== Streptomyces coelicolor SCO5389 – Uncharacterized protein ==

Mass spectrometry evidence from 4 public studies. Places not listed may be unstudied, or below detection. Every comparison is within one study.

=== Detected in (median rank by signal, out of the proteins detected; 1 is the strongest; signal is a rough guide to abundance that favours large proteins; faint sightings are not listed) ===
  cultured cells | #290 of 1800 (3 studies, 87 to 540)

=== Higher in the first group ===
  M1152 vs M145 at 33 h after inoculation — mycelium of Streptomyces coelicolor M1152 from batch fermentations vs mycelium of Streptomyces coelicolor M145 from batch fermentations — 5.4-fold (n=3)
  strain 2H1A vs wild type — Streptomyces coelicolor colonies grown on SFM agar — 2.3-fold (n=3)
  strain 2H1I vs wild type — Streptomyces coelicolor colonies grown on SFM agar — 8.4-fold (n=3)
  strain 8H1B vs wild type — Streptomyces coelicolor colonies grown on SFM agar — 3.5-fold (n=3)
  strain 9H1A vs wild type — Streptomyces coelicolor colonies grown on SFM agar — 13-fold (n=3)
  strain 9H1B vs wild type — Streptomyces coelicolor colonies grown on SFM agar — 3.8-fold (n=3)

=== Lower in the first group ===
  41 h vs 29 h after inoculation (after vs before phosphate depletion) — mycelium of Streptomyces coelicolor M145 from batch fermentations — 4.2-fold (n=3)